Zymomonas mobilis ZMO1223, Malonyl CoA-acyl carrier protein transacylase

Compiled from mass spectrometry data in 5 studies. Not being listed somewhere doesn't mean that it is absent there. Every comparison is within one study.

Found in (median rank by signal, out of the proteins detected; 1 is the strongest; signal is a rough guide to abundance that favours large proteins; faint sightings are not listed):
cultured cells  #340 of 1500 (5 studies, 190 to 360)

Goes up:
25% hydrolysate vs minimal medium [Zymomonas mobilis ZM4 cultures grown anaerobically]: 1.6x (n=3)
50% hydrolysate vs minimal medium [Zymomonas mobilis ZM4 cultures grown anaerobically]: 1.5x (n=3)
100% hydrolysate vs minimal medium [Zymomonas mobilis ZM4 cultures grown anaerobically]: 1.6x (n=3)